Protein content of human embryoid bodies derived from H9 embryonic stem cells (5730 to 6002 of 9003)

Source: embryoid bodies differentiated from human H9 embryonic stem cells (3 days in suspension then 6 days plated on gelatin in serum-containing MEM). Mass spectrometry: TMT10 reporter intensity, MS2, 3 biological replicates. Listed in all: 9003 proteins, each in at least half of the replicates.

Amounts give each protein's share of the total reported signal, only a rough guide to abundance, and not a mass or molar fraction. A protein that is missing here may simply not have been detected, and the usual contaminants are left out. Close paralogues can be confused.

5730. BCAR3 [O75815] [26 ppm]
5731. POLR2D [O15514] [26 ppm]
5732. PLXND1 [Q9Y4D7] [26 ppm]
5733. ARHGAP10 [A1A4S6] [26 ppm]
5734. JADE3 [Q92613] [26 ppm]
5735. BRD9 [Q9H8M2] [26 ppm]
5736. ANKRD18A/ANKRD18B [Q8IVF6] [26 ppm]
5737. ADGRG6 [Q86SQ4] [26 ppm]
5738. USP33 [Q8TEY7] [26 ppm]
5739. LUM [P51884] [26 ppm]
5740. EAPP [Q56P03] [26 ppm]
5741. TUBGCP5 [Q96RT8] [26 ppm]
5742. S100A11 [P31949] [26 ppm]
5743. RXRB [P28702] [26 ppm]
5744. SFXN2 [Q96NB2] [26 ppm]
5745. NEK3 [P51956] [26 ppm]
5746. EMC4 [Q5J8M3] [26 ppm]
5747. MTMR3 [Q13615] [26 ppm]
5748. FST [P19883] [26 ppm]
5749. VPS53 [Q5VIR6] [26 ppm]
5750. BRCA1 [P38398] [26 ppm]
5751. DYNLT1 [P63172] [26 ppm]
5752. TMEM230 [Q96A57] [26 ppm]
5753. AGPAT3 [Q9NRZ7] [26 ppm]
5754. SVBP [Q8N300] [26 ppm]
5755. VPS37A [Q8NEZ2] [26 ppm]
5756. SARAF [Q96BY9] [26 ppm]
5757. ACVR1 [Q04771] [26 ppm]
5758. MVB12A [Q96EY5] [26 ppm]
5759. ZNF668 [Q96K58] [26 ppm]
5760. TTC12 [Q9H892] [26 ppm]
5761. GTF2H1 [P32780] [26 ppm]
5762. SIL1 [Q9H173] [26 ppm]
5763. GZF1 [Q9H116] [26 ppm]
5764. ABI1 [Q8IZP0] [26 ppm]
5765. POLR3G [O15318] [26 ppm]
5766. GHDC [Q8N2G8] [26 ppm]
5767. CCDC18 [Q5T9S5] [26 ppm]
5768. RPAIN [Q86UA6] [26 ppm]
5769. TOR3A [Q9H497] [26 ppm]
5770. PIMREG [Q9BSJ6] [26 ppm]
5771. CAND2 [O75155] [26 ppm]
5772. CYB5R4 [Q7L1T6] [26 ppm]
5773. IFT57 [Q9NWB7] [26 ppm]
5774. TUSC3 [Q13454] [26 ppm]
5775. PIK3R2 [O00459] [26 ppm]
5776. KIF18B [Q86Y91] [26 ppm]
5777. PYCARD [Q9ULZ3] [26 ppm]
5778. PLSCR3 [Q9NRY6] [25 ppm]
5779. NUDT19 [A8MXV4] [25 ppm]
5780. RBFA [Q8N0V3] [25 ppm]
5781. GPRASP2 [Q96D09] [25 ppm]
5782. BICC1 [Q9H694] [25 ppm]
5783. PJA1 [Q8NG27] [25 ppm]
5784. SNCG [O76070] [25 ppm]
5785. MIEF1 [Q9NQG6] [25 ppm]
5786. SYF2 [O95926] [25 ppm]
5787. COL4A5 [P29400] [25 ppm]
5788. SLC7A11 [Q9UPY5] [25 ppm]
5789. IAH1 [Q2TAA2] [25 ppm]
5790. USP1 [O94782] [25 ppm]
5791. GID4 [Q8IVV7] [25 ppm]
5792. TCF7L1 [Q9HCS4] [25 ppm]
5793. BCOR [Q6W2J9] [25 ppm]
5794. MRPL20 [Q9BYC9] [25 ppm]
5795. TCF4 [E9PH57] [25 ppm]
5796. COBL [O75128] [25 ppm]
5797. DVL3 [Q92997] [25 ppm]
5798. TMEM256 [Q8N2U0] [25 ppm]
5799. GPN1 [Q9HCN4] [25 ppm]
5800. RTL8A/RTL8C/RTL8B [Q9BWD3] [25 ppm]
5801. COA6 [Q5JTJ3] [25 ppm]
5802. BNIP3 [Q12983] [25 ppm]
5803. LMAN2L [Q9H0V9] [25 ppm]
5804. AMMECR1 [Q9Y4X0] [25 ppm]
5805. PRKAB1 [Q9Y478] [25 ppm]
5806. SALL3 [Q9BXA9] [25 ppm]
5807. SLC27A1 [Q6PCB7] [25 ppm]
5808. TNRC18 [O15417] [25 ppm]
5809. FKBP14 [Q9NWM8] [25 ppm]
5810. PDCD2L [Q9BRP1] [25 ppm]
5811. GRIP1 [Q9Y3R0] [25 ppm]
5812. MSL1 [Q68DK7] [25 ppm]
5813. PEG10 [Q86TG7] [25 ppm]
5814. C18orf32 [Q8TCD1] [25 ppm]
5815. FEM1B [Q9UK73] [25 ppm]
5816. SELENOT [P62341] [25 ppm]
5817. CEP44 [Q9C0F1] [25 ppm]
5818. ZNRD2 [O60232] [25 ppm]
5819. CHKA [P35790] [25 ppm]
5820. ZWINT [O95229] [25 ppm]
5821. MND1 [Q9BWT6] [25 ppm]
5822. ATP1A3 [P13637] [25 ppm]
5823. CHCHD6 [Q9BRQ6] [25 ppm]
5824. MTIF3 [Q9H2K0] [25 ppm]
5825. EPN2 [O95208] [25 ppm]
5826. COX20 [Q5RI15] [25 ppm]
5827. ZKSCAN8 [Q15776] [25 ppm]
5828. FIG4 [Q92562] [25 ppm]
5829. MOCS1 [Q9NZB8] [25 ppm]
5830. TADA1 [Q96BN2] [25 ppm]
5831. MTO1 [Q9Y2Z2] [25 ppm]
5832. NRP1 [O14786] [25 ppm]
5833. ATP6AP2 [O75787] [25 ppm]
5834. TEFM [Q96QE5] [25 ppm]
5835. MLX [Q9UH92] [25 ppm]
5836. LENG1 [Q96BZ8] [25 ppm]
5837. F8A1 [P23610] [25 ppm]
5838. DAD1 [P61803] [25 ppm]
5839. TWSG1 [Q9GZX9] [25 ppm]
5840. SGTB [Q96EQ0] [25 ppm]
5841. NCAPH2 [Q6IBW4] [25 ppm]
5842. FBN3 [Q75N90] [25 ppm]
5843. PGK2 [P07205] [25 ppm]
5844. TRAPPC5 [Q8IUR0] [25 ppm]
5845. RUFY2 [Q8WXA3] [25 ppm]
5846. TRIM44 [Q96DX7] [25 ppm]
5847. G2E3 [Q7L622] [25 ppm]
5848. WBP4 [O75554] [25 ppm]
5849. MTHFR [P42898] [25 ppm]
5850. CKS2 [P33552] [25 ppm]
5851. CACUL1 [Q86Y37] [25 ppm]
5852. NUDT3 [O95989] [25 ppm]
5853. SIPA1 [Q96FS4] [25 ppm]
5854. CEP85 [Q6P2H3] [25 ppm]
5855. CDC42EP3 [Q9UKI2] [25 ppm]
5856. CYBA [P13498] [25 ppm]
5857. AIFM2 [Q9BRQ8] [25 ppm]
5858. THAP11 [Q96EK4] [25 ppm]
5859. GEMIN2 [O14893] [25 ppm]
5860. BBS1 [Q8NFJ9] [25 ppm]
5861. TWNK [Q96RR1] [25 ppm]
5862. SERPINF1 [P36955] [25 ppm]
5863. SYNJ2BP [P57105] [25 ppm]
5864. RARS2 [Q5T160] [24 ppm]
5865. BARD1 [Q99728] [24 ppm]
5866. XPNPEP3 [Q9NQH7] [24 ppm]
5867. SLC12A7 [Q9Y666] [24 ppm]
5868. CLN5 [O75503] [24 ppm]
5869. HSPA6/HSPA7 [P17066] [24 ppm]
5870. UBQLN2 [Q9UHD9] [24 ppm]
5871. H2BC19P/H2BC20P [Q6DRA6] [24 ppm]
5872. ID1 [P41134] [24 ppm]
5873. LZTS1 [Q9Y250] [24 ppm]
5874. NOL7 [Q9UMY1] [24 ppm]
5875. TSEN54 [Q7Z6J9] [24 ppm]
5876. SLC26A6 [Q9BXS9] [24 ppm]
5877. PTEN [P60484] [24 ppm]
5878. CALB1 [P05937] [24 ppm]
5879. HAUS2 [Q9NVX0] [24 ppm]
5880. CCDC186 [Q7Z3E2] [24 ppm]
5881. MSMO1 [Q15800] [24 ppm]
5882. LYRM7 [Q5U5X0] [24 ppm]
5883. SAT2 [Q96F10] [24 ppm]
5884. EBP [Q15125] [24 ppm]
5885. GADD45GIP1 [Q8TAE8] [24 ppm]
5886. PIK3R1 [P27986] [24 ppm]
5887. FABP4 [P15090] [24 ppm]
5888. PCMTD2 [Q9NV79] [24 ppm]
5889. ATXN3 [P54252] [24 ppm]
5890. FBXL12 [Q9NXK8] [24 ppm]
5891. HTRA2 [O43464] [24 ppm]
5892. CAMKMT [Q7Z624] [24 ppm]
5893. DESI2 [Q9BSY9] [24 ppm]
5894. PCBP3 [P57721] [24 ppm]
5895. RDH14 [Q9HBH5] [24 ppm]
5896. MSL3 [Q8N5Y2] [24 ppm]
5897. TOMM5 [Q8N4H5] [24 ppm]
5898. FGD6 [Q6ZV73] [24 ppm]
5899. NCOA4 [Q13772] [24 ppm]
5900. GNA12 [Q03113] [24 ppm]
5901. MAGI3 [Q5TCQ9] [24 ppm]
5902. NECAP1 [Q8NC96] [24 ppm]
5903. GPC2 [Q8N158] [24 ppm]
5904. TAB2 [Q9NYJ8] [24 ppm]
5905. IGSF3 [O75054] [24 ppm]
5906. RAB2B [Q8WUD1] [24 ppm]
5907. MTX1 [Q13505] [24 ppm]
5908. KCTD5 [Q9NXV2] [24 ppm]
5909. DOCK4 [Q8N1I0] [24 ppm]
5910. AP5Z1 [O43299] [24 ppm]
5911. CMIP [Q8IY22] [24 ppm]
5912. CCND1 [P24385] [24 ppm]
5913. CCP110 [O43303] [24 ppm]
5914. RCBTB2 [O95199] [24 ppm]
5915. LLPH [Q9BRT6] [24 ppm]
5916. HS6ST2 [Q96MM7] [24 ppm]
5917. MGARP [Q8TDB4] [24 ppm]
5918. DDX25 [Q9UHL0] [24 ppm]
5919. PPM1L [Q5SGD2] [24 ppm]
5920. DUSP9 [Q99956] [24 ppm]
5921. ZBTB34 [Q8NCN2] [24 ppm]
5922. METTL26 [Q96S19] [24 ppm]
5923. RAB39A [Q14964] [24 ppm]
5924. DYNC2LI1 [Q8TCX1] [24 ppm]
5925. TARS3 [A2RTX5] [24 ppm]
5926. CORO2B [Q9UQ03] [24 ppm]
5927. ZNF507 [Q8TCN5] [24 ppm]
5928. VTI1A [Q96AJ9] [24 ppm]
5929. OLFM2 [O95897] [24 ppm]
5930. OSBPL6 [Q9BZF3] [24 ppm]
5931. ASF1A [Q9Y294] [24 ppm]
5932. MGAT2 [Q10469] [24 ppm]
5933. C3orf38 [Q5JPI3] [23 ppm]
5934. TSC22D2 [O75157] [23 ppm]
5935. MEST [Q5EB52] [23 ppm]
5936. ANK1 [P16157] [23 ppm]
5937. ATG4C [Q96DT6] [23 ppm]
5938. ANKRD27 [Q96NW4] [23 ppm]
5939. GLT8D1 [Q68CQ7] [23 ppm]
5940. PHLPP1 [O60346] [23 ppm]
5941. LRCH4 [O75427] [23 ppm]
5942. PCDH18 [Q9HCL0] [23 ppm]
5943. RAP2A [P10114] [23 ppm]
5944. STC2 [O76061] [23 ppm]
5945. MEX3D [Q86XN8] [23 ppm]
5946. TMLHE [Q9NVH6] [23 ppm]
5947. ARLN [Q8WVX3] [23 ppm]
5948. ZFAND1 [Q8TCF1] [23 ppm]
5949. UBTD2 [Q8WUN7] [23 ppm]
5950. ST7 [Q9NRC1] [23 ppm]
5951. POLR2K [P53803] [23 ppm]
5952. UBE2A [P49459] [23 ppm]
5953. FOXO1 [Q12778] [23 ppm]
5954. STX17 [P56962] [23 ppm]
5955. NDEL1 [Q9GZM8] [23 ppm]
5956. IP6K1 [Q92551] [23 ppm]
5957. KPNA3 [O00505] [23 ppm]
5958. PTRH2 [Q9Y3E5] [23 ppm]
5959. RECK [O95980] [23 ppm]
5960. SERF2 [P84101] [23 ppm]
5961. CADM4 [Q8NFZ8] [23 ppm]
5962. ZSCAN10 [Q96SZ4] [23 ppm]
5963. EHBP1L1 [Q8N3D4] [23 ppm]
5964. MRRF [Q96E11] [23 ppm]
5965. BRSK2 [Q8IWQ3] [23 ppm]
5966. PRKAG2 [Q9UGJ0] [23 ppm]
5967. OSTC [Q9NRP0] [23 ppm]
5968. SMYD3 [Q9H7B4] [23 ppm]
5969. ELF2 [Q15723] [23 ppm]
5970. PDZD8 [Q8NEN9] [23 ppm]
5971. SLITRK4 [Q8IW52] [23 ppm]
5972. SARDH [Q9UL12] [23 ppm]
5973. MARS2 [Q96GW9] [23 ppm]
5974. PTPRD [P23468] [23 ppm]
5975. SIPA1L2 [Q9P2F8] [23 ppm]
5976. SGCB [Q16585] [23 ppm]
5977. KBTBD2 [Q8IY47] [23 ppm]
5978. MTF2 [Q9Y483] [23 ppm]
5979. XPR1 [Q9UBH6] [23 ppm]
5980. CCDC174 [Q6PII3] [23 ppm]
5981. TRPC4 [Q9UBN4] [23 ppm]
5982. TAF10 [Q12962] [23 ppm]
5983. ZBTB33 [Q86T24] [23 ppm]
5984. PDCL [Q13371] [23 ppm]
5985. CYP2U1 [Q7Z449] [23 ppm]
5986. ZNF696 [Q9H7X3] [23 ppm]
5987. PPP1R9A [Q9ULJ8] [23 ppm]
5988. VAV3 [Q9UKW4] [23 ppm]
5989. FBLL1 [A6NHQ2] [23 ppm]
5990. ZBED1 [O96006] [23 ppm]
5991. CCDC180 [Q9P1Z9] [23 ppm]
5992. ZDHHC20 [Q5W0Z9] [23 ppm]
5993. TTF1 [Q15361] [23 ppm]
5994. MET [P08581] [23 ppm]
5995. MROH1 [Q8NDA8] [23 ppm]
5996. RPS4Y1 [P22090] [23 ppm]
5997. PHLDA3 [Q9Y5J5] [23 ppm]
5998. GALK2 [Q01415] [23 ppm]
5999. ZBTB8OS [Q8IWT0] [23 ppm]
6000. RAB22A [Q9UL26] [23 ppm]
6001. CTBS [Q01459] [23 ppm]
6002. ZEB1 [P37275] [23 ppm]